Bos taurus Neuronal growth regulator 1 (NEGR1)

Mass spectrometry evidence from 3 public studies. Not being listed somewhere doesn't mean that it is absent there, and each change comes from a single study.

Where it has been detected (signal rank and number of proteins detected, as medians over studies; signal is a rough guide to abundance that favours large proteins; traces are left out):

• cerebral cortex	rank 820 of 1200 (1 study)
• arcuate nucleus	rank 2200 of 4300 (1 study)

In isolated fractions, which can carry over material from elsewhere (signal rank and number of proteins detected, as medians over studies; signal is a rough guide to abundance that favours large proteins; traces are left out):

• rod outer segments, membranes	rank 160 of 2900 (1 study)